Brain glycosphingolipids in homozygous GBA1 E326K knock-in mice versus wild type

GBA1 encodes glucocerebrosidase (GCase), the lysosomal enzyme that breaks down glucosylceramide and glucosylsphingosine; its E326K variant is a common Parkinson's disease risk factor that lowers GCase delivery to lysosomes by weakening binding to its receptor LIMP2. Brain hemispheres from mice homozygous for a knock-in of this variant on a C57Bl/6 background were compared with wild-type brains using a targeted assay for glucosyl- and galactosylceramides and their sphingoid bases.

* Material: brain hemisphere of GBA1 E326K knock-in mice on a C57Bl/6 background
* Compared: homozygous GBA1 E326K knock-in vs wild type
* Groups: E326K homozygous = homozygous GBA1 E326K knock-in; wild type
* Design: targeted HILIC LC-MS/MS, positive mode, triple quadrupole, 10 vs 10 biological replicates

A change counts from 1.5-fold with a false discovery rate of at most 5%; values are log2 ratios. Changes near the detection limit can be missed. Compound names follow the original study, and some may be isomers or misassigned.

Of 15 compounds tested, none was higher and 3 lower in “E326K homozygous” than in “wild type”.

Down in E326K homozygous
molecule,log2_ratio,consistent_replicates
GlcCer 18:2;O2/18:0,-0.9,10/10
GalCer 18:2;O2/18:0,-0.7,10/10
HexCer 18:1;O2/16:0,-0.6,9/10

The species lower in the knock-in brains include two 18:0 hexosylceramides on the sphingadiene (18:2) backbone, one glucose- and one galactose-linked, plus a 16:0 hexosylceramide whose sugar was not assigned. A decrease is not what simple substrate build-up from reduced GCase activity would predict, and glucosylsphingosine was not among the changed lipids. The differences are modest and the panel is small, so they should be read as tentative.